Eukaryotic translation initiation factor 4E-binding protein 1 (eif4ebp1) in Danio rerio

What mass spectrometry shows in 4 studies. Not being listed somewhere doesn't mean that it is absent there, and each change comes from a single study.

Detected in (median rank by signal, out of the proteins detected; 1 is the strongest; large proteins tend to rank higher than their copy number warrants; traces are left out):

endothelial cells  no. 760 of 2000 (1 study)
ventricle  no. 1800 of 5000 (1 study)
embryo  no. 2000 of 3800 (1 study)
atrium  no. 3000 of 5300 (1 study)
liver  no. 3000 of 5200 (1 study)